== 40S ribosomal protein S16-like protein (CTHT_0054540) in Chaetomium thermophilum ==

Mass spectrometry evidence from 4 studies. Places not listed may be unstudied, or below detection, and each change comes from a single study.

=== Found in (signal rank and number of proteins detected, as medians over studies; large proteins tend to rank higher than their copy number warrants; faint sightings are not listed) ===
* cultured cells	#54 of 5000 (1 study)
* mycelium	#570 of 3700 (1 study)

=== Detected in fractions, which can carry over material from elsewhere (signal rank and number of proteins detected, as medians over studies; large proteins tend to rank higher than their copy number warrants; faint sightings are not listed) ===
* cultured cells, high-molecular-weight SEC fractions	#27 of 3000 (1 study)

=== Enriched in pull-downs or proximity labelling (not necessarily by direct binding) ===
* Naa15 pull-down vs untagged wild-type control [IgG-Sepharose TAP pull-outs from mycelium of Chaetomium thermophilum]: 3.4x (n=3)